## F6RJ01 (Trans-golgi network protein 2) in Bos taurus

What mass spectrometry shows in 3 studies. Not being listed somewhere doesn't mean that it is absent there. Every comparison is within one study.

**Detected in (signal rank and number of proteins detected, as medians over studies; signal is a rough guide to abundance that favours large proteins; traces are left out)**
- myoblasts	rank 1700 of 4800 (1 study)

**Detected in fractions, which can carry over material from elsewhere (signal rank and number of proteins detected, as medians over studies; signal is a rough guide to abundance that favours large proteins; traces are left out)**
- milk, extracellular vesicles	rank 140 of 490 (1 study)
- rod outer segments, membranes	rank 600 of 2900 (1 study)

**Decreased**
- primary bovine myoblast lines derived from skeletal muscle and expanded in culture; conventional differentiation medium vs undifferentiated myoblasts in myoblast medium: 1.6x (n=2)